Title: Mus musculus Gtf2a1l, TFIIA-alpha and beta-like factor

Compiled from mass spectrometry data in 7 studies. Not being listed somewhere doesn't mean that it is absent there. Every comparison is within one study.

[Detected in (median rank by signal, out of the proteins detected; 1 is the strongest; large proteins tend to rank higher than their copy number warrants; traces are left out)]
MII oocytes  rank 2100 of 5200 (2 studies, 1800 to 2400)
round spermatids  rank 2900 of 6100 (2 studies, 2300 to 3500)
oocytes  rank 2300 of 3700 (1 study)
testis  rank 5300 of 8400 (1 study)

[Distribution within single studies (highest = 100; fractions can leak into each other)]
MII oocytes 100, late 1-cell embryo 67, 4-cell embryo 67, late 2-cell embryo 47, down to 8-cell embryo 14

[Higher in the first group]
oocytes isolated from mouse ovaries | postnatal day 10 vs day 5 | 1.7× (n=6)
sorted male germ cells from mouse testis | round spermatids vs late diplotene spermatocytes | 2.7× (n=3)
sorted male germ cells from mouse testis | early pachytene vs zygotene spermatocytes | quantified only in Early pachytene (n=3)

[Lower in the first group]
mouse oocytes and preimplantation embryos | 8-cell embryo vs 4-cell embryo | 4.7× (n=3)